**TGGT1_295350, Nucleoside diphosphate kinase, Toxoplasma gondii**

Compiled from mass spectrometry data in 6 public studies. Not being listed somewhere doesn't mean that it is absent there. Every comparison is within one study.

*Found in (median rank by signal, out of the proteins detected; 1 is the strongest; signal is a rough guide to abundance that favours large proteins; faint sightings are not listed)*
• tachyzoites — rank 77 of 4400 (3 studies, 75 to 560)
• cultured cells — rank 150 of 2600 (1 study)

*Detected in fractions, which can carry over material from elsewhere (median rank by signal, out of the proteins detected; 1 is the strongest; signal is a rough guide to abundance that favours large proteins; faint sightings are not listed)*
• tachyzoites, secreted proteins — rank 59 of 610 (1 study)
• tachyzoites, vesicle-depleted supernatant — rank 90 of 510 (1 study)

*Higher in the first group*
• cultured human cells; Toxoplasma gondii infection vs uninfected: quantified only in infected (n=6)